# CYSD2, Bifunctional L-3-cyanoalanine synthase/cysteine synthase D2 in Arabidopsis thaliana

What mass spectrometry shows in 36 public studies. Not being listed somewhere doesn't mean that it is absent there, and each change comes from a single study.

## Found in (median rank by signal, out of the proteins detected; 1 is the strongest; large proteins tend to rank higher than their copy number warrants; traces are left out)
* leaf epidermis; no. 640 of 3700 (1 study)
* leaf epidermis (Arabidopsis thaliana with Fusarium graminearum); no. 680 of 3600 (1 study)
* shoot; no. 1300 of 6000 (3 studies, 1200 to 3800)
* leaf; no. 970 of 2700 (8 studies, middle half 800 to 1200)
* root; no. 1600 of 4800 (7 studies, 530 to 2900)
* seedling; no. 1500 of 4500 (14 studies, middle half 1400 to 1800)
* seedling (Arabidopsis thaliana with Actinacidiphila cocklensis); no. 1200 of 2400 (1 study)
* seedling (Arabidopsis thaliana with Actinacidiphila bryophytorum); no. 1300 of 2400 (1 study)
* whole plant; no. 1900 of 4600 (5 studies, 1700 to 4300)
* seed; no. 2800 of 7800 (1 study)

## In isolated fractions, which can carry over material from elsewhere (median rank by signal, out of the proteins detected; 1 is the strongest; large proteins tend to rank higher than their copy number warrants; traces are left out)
* hypocotyl, cytosol; no. 420 of 2900 (1 study)

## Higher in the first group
* imbibed (48 h) vs after-ripened seeds, monosomal fraction, in seeds of Arabidopsis thaliana accession Cvi-0: 2.1× (n=3)
* Cvi-0 vs Col-0, imbibed seeds, polysomal fraction, in seeds of Arabidopsis thaliana accession Cvi-0 vs seeds of Arabidopsis thaliana accession Col-0: 2.9× (n=3)